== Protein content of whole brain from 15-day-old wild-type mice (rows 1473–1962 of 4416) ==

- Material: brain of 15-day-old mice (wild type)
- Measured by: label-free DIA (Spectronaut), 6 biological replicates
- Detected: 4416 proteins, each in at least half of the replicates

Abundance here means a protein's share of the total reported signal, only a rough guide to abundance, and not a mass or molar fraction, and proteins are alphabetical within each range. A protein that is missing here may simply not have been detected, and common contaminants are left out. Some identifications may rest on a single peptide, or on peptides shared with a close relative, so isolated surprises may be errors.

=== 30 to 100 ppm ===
Gene	Description
Aacs	Acetoacetyl-CoA synthetase
Aarsd1	Alanyl-tRNA editing protein Aarsd1
Abat	4-aminobutyrate aminotransferase, mitochondrial
Abcf1	ATP-binding cassette sub-family F member 1
Abracl	Costars family protein ABRACL
Abraxas2	BRISC complex subunit Abraxas 2
Acaa1a	3-ketoacyl-CoA thiolase A, peroxisomal
Acadsb	Short/branched chain specific acyl-CoA dehydrogenase, mitochondrial
Acap2	Arf-GAP with coiled-coil, ANK repeat and PH domain-containing protein 2
Acbd3	Golgi resident protein GCP60
Acot11	Acyl-coenzyme A thioesterase 11
Acsf2	Medium-chain acyl-CoA ligase ACSF2, mitochondrial
Acsl3	Fatty acid CoA ligase Acsl3
Acss1	Acetyl-coenzyme A synthetase 2-like, mitochondrial
Acss2	Acetyl-coenzyme A synthetase, cytoplasmic
Acta1	Actin, alpha skeletal muscle
Actr3b	Actin-related protein 3B
Acyp2	Acylphosphatase-2
Adam11	Disintegrin and metalloproteinase domain-containing protein 11
Adcy1	Adenylate cyclase type 1
Adgrb1	Adhesion G protein-coupled receptor B1
Ado	2-aminoethanethiol dioxygenase
Adsl	Adenylosuccinate lyase
Afg3l2	Mitochondrial inner membrane m-AAA protease component AFG3L2
Agap3	Arf-GAP with GTPase, ANK repeat and PH domain-containing protein 3
Ahcyl2	Putative adenosylhomocysteinase 3
Aifm1	Apoptosis-inducing factor 1, mitochondrial
Aip	AH receptor-interacting protein
Ak4	Adenylate kinase 4, mitochondrial
Akr1e2	1,5-anhydro-D-fructose reductase
Akt3	RAC-gamma serine/threonine-protein kinase
Alad	Delta-aminolevulinic acid dehydratase
Aldh1a1	Aldehyde dehydrogenase 1A1
Ampd2	AMP deaminase 2
Anp32b	Acidic leucine-rich nuclear phosphoprotein 32 family member B
Anxa2	Annexin A2
Ap3m1	AP-3 complex subunit mu-1
Ap3s1	AP-3 complex subunit sigma-1
Ap3s2	AP-3 complex subunit sigma-2
Apeh	Acylamino-acid-releasing enzyme
Apex1	DNA repair nuclease/redox regulator APEX1
Apoa4	Apolipoprotein A-IV
Aprt	Adenine phosphoribosyltransferase
Araf	Serine/threonine-protein kinase A-Raf
Arf4	ADP-ribosylation factor 4
Arf6	ADP-ribosylation factor 6
Arfgef2	Brefeldin A-inhibited guanine nucleotide-exchange protein 2
Arhgap23	Rho GTPase-activating protein 23
Arhgap44	Rho GTPase-activating protein 44
Arhgef12	Rho guanine nucleotide exchange factor 12
Arl8b	ADP-ribosylation factor-like protein 8B
Armc1	Armadillo repeat-containing protein 1
Arvcf	Splicing regulator ARVCF
Atg7	Ubiquitin-like modifier-activating enzyme ATG7
Atp1a4	Sodium/potassium-transporting ATPase subunit alpha-4
Atp5mk	ATP synthase F(0) complex subunit k, mitochondrial
Atp9a	Probable phospholipid-transporting ATPase IIA
Bax	Apoptosis regulator BAX
Bcr	Breakpoint cluster region protein
Begain	Brain-enriched guanylate kinase-associated protein
Birc6	Dual E2 ubiquitin-conjugating enzyme/E3 ubiquitin-protein ligase BIRC6
Bola2	BolA-like protein 2
Bphl	Serine hydrolase BPHL
Btbd17	BTB/POZ domain-containing protein 17
C2cd2l	Phospholipid transfer protein C2CD2L
Ca8	Carbonic anhydrase-related protein
Cacna1e	Voltage-dependent R-type calcium channel subunit alpha-1E
Cacna2d2	Voltage-dependent calcium channel subunit alpha-2/delta-2
Camk2n1	Calcium/calmodulin-dependent protein kinase II inhibitor 1
Camsap2	Calmodulin-regulated spectrin-associated protein 2
Capns1	Calpain small subunit 1
Casp3	Caspase-3
Cc2d1a	Coiled-coil and C2 domain-containing protein 1A
Ccdc22	Coiled-coil domain-containing protein 22
Ccdc6	Coiled-coil domain-containing protein 6
Cdc42ep4	Cdc42 effector protein 4
Cdc5l	Cell division cycle 5-like protein
Cdipt	CDP-diacylglycerol--inositol 3-phosphatidyltransferase
Cdkl5	Cyclin-dependent kinase-like 5
Chmp1a	Charged multivesicular body protein 1a
Chmp3	Charged multivesicular body protein 3
Ciapin1	Anamorsin
Cirbp	Cold-inducible RNA-binding protein
Cldn11	Claudin-11
Clic1	Chloride intracellular channel protein 1
Clic4	Chloride intracellular channel protein 4
Clptm1	Putative lipid scramblase CLPTM1
Clybl	Citramalyl-CoA lyase, mitochondrial
Cmpk2	UMP-CMP kinase 2, mitochondrial
Cnpy2	Protein canopy homolog 2
Cntnap2	Contactin-associated protein-like 2
Coa7	Cytochrome c oxidase assembly factor 7
Col1a1	Collagen alpha-1(I) chain
Cope	Coatomer subunit epsilon
Copg2	Coatomer subunit gamma-2
Cops5	COP9 signalosome complex subunit 5
Copz1	Coatomer subunit zeta-1
Cpne4	Copine-4
Cpox	Oxygen-dependent coproporphyrinogen-III oxidase, mitochondrial
Cpsf7	Cleavage and polyadenylation specificity factor subunit 7
Crybb1	Beta-crystallin B1
Cryz	Quinone oxidoreductase
Csk	Tyrosine-protein kinase CSK
Cstf2	Cleavage stimulation factor subunit 2
Ctbp1	C-terminal-binding protein 1
Ctps1	CTP synthase 1
Ctsa	Lysosomal protective protein
Cuta	Protein CutA
Cyb5a	Cytochrome b5
Cyb5b	Cytochrome b5 type B
Cyth2	Cytohesin-2
Dap3	Small ribosomal subunit protein mS29
Dbn1	Drebrin
Dbt	Lipoamide acyltransferase component of branched-chain alpha-keto acid dehydrogenase complex, mitochondrial
Dcaf7	DDB1- and CUL4-associated factor 7
Dcps	m7GpppX diphosphatase
Dctn1	Dynactin subunit 1
Ddost	Dolichyl-diphosphooligosaccharide--protein glycosyltransferase 48 kDa subunit
Ddx3x	ATP-dependent RNA helicase DDX3X
Decr1	2,4-dienoyl-CoA reductase [(3E)-enoyl-CoA-producing], mitochondrial
Dhodh	Dihydroorotate dehydrogenase (quinone), mitochondrial
Dip2a	Disco-interacting protein 2 homolog A
Dmwd	Dystrophia myotonica WD repeat-containing protein
Dnajb11	DnaJ homolog subfamily B member 11
Dnajc11	DnaJ homolog subfamily C member 11
Dnajc8	DnaJ homolog subfamily C member 8
Dock3	Dedicator of cytokinesis protein 3
Dock4	Dedicator of cytokinesis protein 4
Dpy30	Protein dpy-30 homolog
Drg2	Developmentally-regulated GTP-binding protein 2
Echdc1	Ethylmalonyl-CoA decarboxylase
Eci1	Enoyl-CoA delta isomerase 1, mitochondrial
Efl1	Elongation factor-like GTPase 1
Efr3b	Protein EFR3 homolog B
Ehbp1	EH domain-binding protein 1
Eif2b5	Translation initiation factor eIF2B subunit epsilon
Eif3h	Eukaryotic translation initiation factor 3 subunit H
Eif3k	Eukaryotic translation initiation factor 3 subunit K
Elavl2	ELAV-like protein 2
Elp3	Elongator complex protein 3
Emc8	ER membrane protein complex subunit 8
Eml4	Echinoderm microtubule-associated protein-like 4
Enah	Protein enabled homolog
Endod1	Endonuclease domain-containing 1 protein
Epb41l1	Band 4.1-like protein 1
Ephb2	Ephrin type-B receptor 2
Ergic1	Endoplasmic reticulum-Golgi intermediate compartment protein 1
Erlin2	Erlin-2
Ethe1	Persulfide dioxygenase ETHE1, mitochondrial
Exoc3	Exocyst complex component 3
Exoc5	Exocyst complex component 5
Fam136a	Protein FAM136A
Fam169a	Soluble lamin-associated protein of 75 kDa
Fam98b	Protein FAM98B
Fbxo22	F-box only protein 22
Fdxr	NADPH:adrenodoxin oxidoreductase, mitochondrial
Fhl2	Four and a half LIM domains protein 2
Fis1	Mitochondrial fission 1 protein
Fkbp1b	Peptidyl-prolyl cis-trans isomerase FKBP1B
Fnbp1l	Formin-binding protein 1-like
Frmd4a	FERM domain-containing protein 4A
Fth1	Ferritin heavy chain
Galk1	Galactokinase
Gclc	Glutamate--cysteine ligase catalytic subunit
Gdap1	Ganglioside-induced differentiation-associated protein 1
Gde1	Glycerophosphodiester phosphodiesterase 1
Gdi2	Rab GDP dissociation inhibitor beta
Gdpd1	Lysophospholipase D GDPD1
Gga3	ADP-ribosylation factor-binding protein GGA3
Ggct	Gamma-glutamylcyclotransferase
Gls	Glutaminase kidney isoform, mitochondrial
Gm2a	Ganglioside GM2 activator
Gmds	GDP-mannose 4,6 dehydratase
Gmppb	Mannose-1-phosphate guanylyltransferase catalytic subunit beta
Gnl1	Guanine nucleotide-binding protein-like 1
Gpr37l1	G-protein coupled receptor 37-like 1
Gpx1	Glutathione peroxidase 1
Grb2	Growth factor receptor-bound protein 2
Grcc10	Protein C10
Grm5	Metabotropic glutamate receptor 5
Grm7	Metabotropic glutamate receptor 7
Grn	Progranulin
Grpel1	GrpE protein homolog 1, mitochondrial
H1-4	Histone H1.4
H2ac20/Hist2h2aa1	Histone H2A type 2-C
H2bc26/H2bu2	Histone H2B type 3-B
Hadh	Hydroxyacyl-coenzyme A dehydrogenase, mitochondrial
Hdac6	Protein deacetylase HDAC6
Hddc2	5'-deoxynucleotidase HDDC2
Hecw2	E3 ubiquitin-protein ligase HECW2
Hepacam	Hepatic and glial cell adhesion molecule
Hibadh	3-hydroxyisobutyrate dehydrogenase, mitochondrial
Hibch	3-hydroxyisobutyryl-CoA hydrolase, mitochondrial
Hint2	Adenosine 5'-monophosphoramidase HINT2
Hmgb3	High mobility group protein B3
Hnrnpd	Heterogeneous nuclear ribonucleoprotein D0
Homer2	Homer protein homolog 2
Hpx	Hemopexin
Hsdl2	Hydroxysteroid dehydrogenase-like protein 2
Hspa4l	Heat shock 70 kDa protein 4L
Hycc2	Hyccin 2
Iars2	Isoleucine--tRNA ligase, mitochondrial
Ica1	Islet cell autoantigen 1
Idi1	Isopentenyl-diphosphate Delta-isomerase 1
Ift22	Intraflagellar transport protein 22 homolog
Ilk	Scaffold protein ILK
Immt	MICOS complex subunit Mic60
Inpp4a	Inositol polyphosphate-4-phosphatase type I A
Itgav	Integrin alpha-V
Itpr1	Inositol 1,4,5-trisphosphate-gated calcium channel ITPR1
Jpt1	Jupiter microtubule associated homolog 1
Kcnab2	Voltage-gated potassium channel subunit beta-2
Kgd4	Alpha-ketoglutarate dehydrogenase component 4
Kiaa1549	UPF0606 protein KIAA1549
Kif3a	Kinesin-like protein KIF3A
Kpna3	Importin subunit alpha-4
Lamb2	Laminin subunit beta-2
Lamp1	Lysosome-associated membrane glycoprotein 1
Lamtor1	Ragulator complex protein LAMTOR1
Lcp1	Plastin-2
Lgi3	Leucine-rich repeat LGI family member 3
Lhpp	Phospholysine phosphohistidine inorganic pyrophosphate phosphatase
Lrrc57	Leucine-rich repeat-containing protein 57
Lrrc59	Leucine-rich repeat-containing protein 59
Lsm3	U6 snRNA-associated Sm-like protein LSm3
Lsm4	U6 snRNA-associated Sm-like protein LSm4
Lsm6	U6 snRNA-associated Sm-like protein LSm6
Lsm8	U6 snRNA-associated Sm-like protein LSm8
Lysmd1	LysM and putative peptidoglycan-binding domain-containing protein 1
Lzic	Protein LZIC
Lztfl1	Leucine zipper transcription factor-like protein 1
Macrod2	ADP-ribose glycohydrolase MACROD2
Mag	Myelin-associated glycoprotein
Manf	Mesencephalic astrocyte-derived neurotrophic factor
Map2k2	Dual specificity mitogen-activated protein kinase kinase 2
Map6d1	MAP6 domain-containing protein 1
Mapk10	Mitogen-activated protein kinase 10
Mark1	Serine/threonine-protein kinase MARK1
Matn4	Matrilin-4
Mblac2	Acyl-coenzyme A thioesterase MBLAC2
Mbnl2	Muscleblind-like protein 2
Mccc2	Methylcrotonoyl-CoA carboxylase beta chain, mitochondrial
Mcrip1	Mapk-regulated corepressor-interacting protein 1
Mcu	Calcium uniporter protein, mitochondrial
Mdp1	Magnesium-dependent phosphatase 1
Me3	NADP-dependent malic enzyme, mitochondrial
Metap1	Methionine aminopeptidase 1
Mff	Mitochondrial fission factor
Micos13	MICOS complex subunit MIC13
Mlf2	Myeloid leukemia factor 2
Mlst8	Target of rapamycin complex subunit LST8
Mon2	Protein MON2 homolog
Mpc1	Mitochondrial pyruvate carrier 1
Mras	Ras-related protein M-Ras
Mrpl12	Large ribosomal subunit protein bL12m
Mrpl28	Large ribosomal subunit protein bL28m
Mtarc2	Mitochondrial amidoxime reducing component 2
Mtmr1	Phosphatidylinositol-3-phosphate phosphatase MTMR1
Mtx2	Metaxin-2
Mvd	Diphosphomevalonate decarboxylase
Mydgf	Myeloid-derived growth factor
Myo1b	Unconventional myosin-Ib
Myo6	Unconventional myosin-VI
Naa15	N-alpha-acetyltransferase 15, NatA auxiliary subunit
Naa25	N-alpha-acetyltransferase 25, NatB auxiliary subunit
Nacad	NAC-alpha domain-containing protein 1
Nans	N-acetylneuraminate-9-phosphate synthase
Nav1	Neuron navigator 1
Nav3	Neuron navigator 3
Ncdn	Neurochondrin
Nceh1	Neutral cholesterol ester hydrolase 1
Nck1	SH2/SH3 adapter protein Nck1
Nck2	Cytoplasmic protein NCK2
Ndufa1	NADH dehydrogenase [ubiquinone] 1 alpha subcomplex subunit 1
Ndufa11	NADH dehydrogenase [ubiquinone] 1 alpha subcomplex subunit 11
Ndufb1	NADH dehydrogenase [ubiquinone] 1 beta subcomplex subunit 1
Ndufb3	NADH dehydrogenase [ubiquinone] 1 beta subcomplex subunit 3
Ndufb5	NADH dehydrogenase [ubiquinone] 1 beta subcomplex subunit 5, mitochondrial
Necab1	N-terminal EF-hand calcium-binding protein 1
Nedd4l	E3 ubiquitin-protein ligase NEDD4-like
Nell2	Protein kinase C-binding protein NELL2
Nf1	Neurofibromin
Nfs1	Cysteine desulfurase
Nid2	Nidogen-2
Nit1	Deaminated glutathione amidase
Nit2	Omega-amidase NIT2
Nmt2	Glycylpeptide N-tetradecanoyltransferase 2
Npc2	NPC intracellular cholesterol transporter 2
Nrbp2	Nuclear receptor-binding protein 2
Nucks1	Nuclear ubiquitous casein and cyclin-dependent kinase substrate 1
Nudt10/Nudt11	Diphosphoinositol polyphosphate phosphohydrolase 3-alpha
Nudt2	Bis(5'-nucleosyl)-tetraphosphatase [asymmetrical]
Nwd2	NACHT and WD repeat domain-containing protein 2
Ogfr	Opioid growth factor receptor
Oplah	5-oxoprolinase
Pa2g4	Proliferation-associated protein 2G4
Pabpn1	Polyadenylate-binding protein 2
Pak3	Serine/threonine-protein kinase PAK 3
Pakap	PALM2-AKAP2 fusion protein
Papss1	Bifunctional 3'-phosphoadenosine 5'-phosphosulfate synthase 1
Pcbp3	Poly(rC)-binding protein 3
Pccb	Propionyl-CoA carboxylase beta chain, mitochondrial
Pcnp	PEST proteolytic signal-containing nuclear protein
Pcyox1	Prenylcysteine oxidase 1
Pdcd6	Programmed cell death protein 6
Pelo	Protein pelota homolog
Pepd	Xaa-Pro dipeptidase
Pex5l	PEX5-related protein
Pgm2	Phosphopentomutase
Phf24	PHD finger protein 24
Pitpnc1	Cytoplasmic phosphatidylinositol transfer protein 1
Pkp4	Plakophilin-4
Plcg1	1-phosphatidylinositol 4,5-bisphosphate phosphodiesterase gamma-1
Plpp3	Phospholipid phosphatase 3
Plppr3	Phospholipid phosphatase-related protein type 3
Plxnb1	Plexin-B1
Pnpo	Pyridoxine-5'-phosphate oxidase
Ppil1	Peptidyl-prolyl cis-trans isomerase-like 1
Ppp2r5a	Serine/threonine-protein phosphatase 2A 56 kDa regulatory subunit alpha isoform
Ppp2r5b	Serine/threonine-protein phosphatase 2A 56 kDa regulatory subunit beta isoform
Ppp3ca	Protein phosphatase 3 catalytic subunit alpha
Ppp3r1	Calcineurin subunit B type 1
Ppp6r2	Serine/threonine-protein phosphatase 6 regulatory subunit 2
Prkcb	Protein kinase C beta type
Prkcd	Protein kinase C delta type
Prkra	Interferon-inducible double-stranded RNA-dependent protein kinase activator A
Prmt8	Protein arginine N-methyltransferase 8
Prpf6	Pre-mRNA-processing factor 6
Prpsap2	Phosphoribosyl pyrophosphate synthase-associated protein 2
Prrc2a	Protein PRRC2A
Psd	PH and SEC7 domain-containing protein 1
Psme2	Proteasome activator complex subunit 2
Psme3	Proteasome activator complex subunit 3
Psmf1	Proteasome inhibitor PI31 subunit
Psph	Phosphoserine phosphatase
Ptges2	Prostaglandin E synthase 2
Ptgr2	Prostaglandin reductase 2
Ptpra	Receptor-type tyrosine-protein phosphatase alpha
Ptprd	Receptor-type tyrosine-protein phosphatase delta
Ptprf	Receptor-type tyrosine-protein phosphatase F
Ptprj	Receptor-type tyrosine-protein phosphatase eta
Ptprn2	Receptor-type tyrosine-protein phosphatase N2
Q91V76	Ester hydrolase C11orf54 homolog
Qki	KH domain-containing RNA-binding protein QKI
Rab11b	Ras-related protein Rab-11B
Rab11fip5	Rab11 family-interacting protein 5
Rab3b	Ras-related protein Rab-3B
Rab4a	Ras-related protein Rab-4A
Rab4b	Ras-related protein Rab-4B
Rab5b	Ras-related protein Rab-5B
Rae1	mRNA export factor
Raly	RNA-binding protein Raly
Ranbp2	E3 SUMO-protein ligase RanBP2
Rap1a	Ras-related protein Rap-1A
Rap2b	Ras-related protein Rap-2b
Rapgef4	Rap guanine nucleotide exchange factor 4
Rbm12	RNA-binding protein 12
Rbm8a	RNA-binding protein 8A
Rbx1	E3 ubiquitin-protein ligase RBX1
Rcc2	Protein RCC2
Rdh14	Retinol dehydrogenase 14
Reps1	RalBP1-associated Eps domain-containing protein 1
Rgs6	Regulator of G-protein signaling 6
Rhot1	Mitochondrial Rho GTPase 1
Rimbp2	RIMS-binding protein 2
Ripor1	Rho family-interacting cell polarization regulator 1
Rlbp1	Retinaldehyde-binding protein 1
Rnasek	Ribonuclease kappa
Rnf14	E3 ubiquitin-protein ligase RNF14
Rnf216	E3 ubiquitin-protein ligase RNF216
Rnps1	RNA-binding protein with serine-rich domain 1
Rpl10	Large ribosomal subunit protein uL16
Rpl14	Large ribosomal subunit protein eL14
Rpl34	Large ribosomal subunit protein eL34
Rpl35	Large ribosomal subunit protein uL29
Rpl36a	Large ribosomal subunit protein eL42
Rpl37a	Large ribosomal subunit protein eL43
Rps27	Small ribosomal subunit protein eS27
Rras2	Ras-related protein R-Ras2
Rrbp1	Ribosome-binding protein 1
Rsph3a/Rsph3b	Radial spoke head protein 3 homolog A
RtcA	RNA 3'-terminal phosphate cyclase
Rtn4	Reticulon-4
S100b	Protein S100-B
Sacm1l	Phosphatidylinositol-3-phosphatase SAC1
Sap18	Histone deacetylase complex subunit SAP18
Sar1b	Small COPII coat GTPase SAR1B
Sbds	Ribosome maturation protein SBDS
Scai	Protein SCAI
Scn2b	Sodium channel regulatory subunit beta-2
Sec16a	Protein transport protein Sec16A
Sec23ip	SEC23-interacting protein
Sema7a	Semaphorin-7A
Septin3	Neuronal-specific septin-3
Shc3	SHC-transforming protein 3
Slc12a2	Solute carrier family 12 member 2
Slc25a1	Tricarboxylate transport protein, mitochondrial
Slc2a13	Proton myo-inositol cotransporter
Slc30a3	Probable proton-coupled zinc antiporter SLC30A3
Slc7a5	Large neutral amino acids transporter small subunit 1
Slc9a1	Sodium/hydrogen exchanger 1
Slirp	SRA stem-loop-interacting RNA-binding protein, mitochondrial
Smpd3	Sphingomyelin phosphodiesterase 3
Sms	Spermine synthase
Snap29	Synaptosomal-associated protein 29
Snrpd1	Small nuclear ribonucleoprotein Sm D1
Snrpf	Small nuclear ribonucleoprotein F
Snrpg	Small nuclear ribonucleoprotein G
Snta1	Alpha-1-syntrophin
Snx16	Sorting nexin-16
Snx30	Sorting nexin-30
Snx5	Sorting nexin-5
Snx6	Sorting nexin-6
Son	Protein SON
Sorcs2	VPS10 domain-containing receptor SorCS2
Sord	Sorbitol dehydrogenase
Sort1	Sortilin
Sphkap	A-kinase anchor protein SPHKAP
Sptb	Spectrin beta chain, erythrocytic
Srp68	Signal recognition particle subunit SRP68
Srsf1	Serine/arginine-rich splicing factor 1
Stam	Signal transducing adapter molecule 1
Stk32c	Serine/threonine-protein kinase 32C
Stk39	STE20/SPS1-related proline-alanine-rich protein kinase
Stmn2	Stathmin-2
Stum	Protein stum homolog
Stxbp5	Syntaxin-binding protein 5
Stxbp6	Syntaxin-binding protein 6
Sugp2	SURP and G-patch domain-containing protein 2
Svop	Synaptic vesicle 2-related protein
Syn2	Synapsin-2
Syn3	Synapsin-3
Taf6l	TAF6-like RNA polymerase II p300/CBP-associated factor-associated factor 65 kDa subunit 6L
Taok2	Serine/threonine-protein kinase TAO2
Tbcc	Tubulin-specific chaperone C
Tbcd	Tubulin-specific chaperone D
Tbr1	T-box brain protein 1
Tceal3	Transcription elongation factor A protein-like 3
Tceal5	Transcription elongation factor A protein-like 5
Tecr	Very-long-chain enoyl-CoA reductase
Them4	Acyl-coenzyme A thioesterase THEM4
Thsd7a	Thrombospondin type-1 domain-containing protein 7A
Thumpd1	THUMP domain-containing protein 1
Timm44	Mitochondrial import inner membrane translocase subunit TIM44
Timm50	Mitochondrial import inner membrane translocase subunit TIM50
Timm8b	Mitochondrial import inner membrane translocase subunit Tim8 B
Tiprl	TIP41-like protein
Tjp2	Tight junction protein 2
Tmed9	Transmembrane emp24 domain-containing protein 9
Tmem11	Transmembrane protein 11, mitochondrial
Tmem132a	Transmembrane protein 132A
Tmem163	Transmembrane protein 163
Tmem65	Transmembrane protein 65
Tnpo2	Transportin-2
Tom1	Target of Myb1 membrane trafficking protein
Tpm2	Tropomyosin beta chain
Tpp1	Tripeptidyl-peptidase 1
Tra2a	Transformer-2 protein homolog alpha
Traf3	TNF receptor-associated factor 3
Trappc4	Trafficking protein particle complex subunit 4
Trim28	Transcription intermediary factor 1-beta
Trim46	Tripartite motif-containing protein 46
Trio	Triple functional domain protein
Trmt112	Multifunctional methyltransferase subunit TRM112-like protein
Tsnax	Translin-associated protein X
Tspan7	Tetraspanin-7
Ttc1	Tetratricopeptide repeat protein 1
Ttyh1	Protein tweety homolog 1
Txndc5	Thioredoxin domain-containing protein 5
U2surp	U2 snRNP-associated SURP motif-containing protein
Uba6	Ubiquitin-like modifier-activating enzyme 6
Ube2d3	Ubiquitin-conjugating enzyme E2 D3
Ube2i	SUMO-conjugating enzyme UBC9
Ube2z	Ubiquitin-conjugating enzyme E2 Z
Ube3c	Ubiquitin-protein ligase E3C
Ufd1	Ubiquitin recognition factor in ER-associated degradation protein 1
Ufm1	Ubiquitin-fold modifier 1
Uqcr11	Cytochrome b-c1 complex subunit 10
Uros	Uroporphyrinogen-III synthase
Usp10	Ubiquitin carboxyl-terminal hydrolase 10
Vbp1	Prefoldin subunit 3
Vps13c	Intermembrane lipid transfer protein VPS13C
Vps33a	Vacuolar protein sorting-associated protein 33A
Vps4a	Vacuolar protein sorting-associated protein 4A
Vti1b	Vesicle transport through interaction with t-SNAREs homolog 1B
Wasf3	Actin-binding protein WASF3
Wipf3	WAS/WASL-interacting protein family member 3
Ylpm1	YLP motif-containing protein 1
Zfr	Zinc finger RNA-binding protein
Znf326	DBIRD complex subunit ZNF326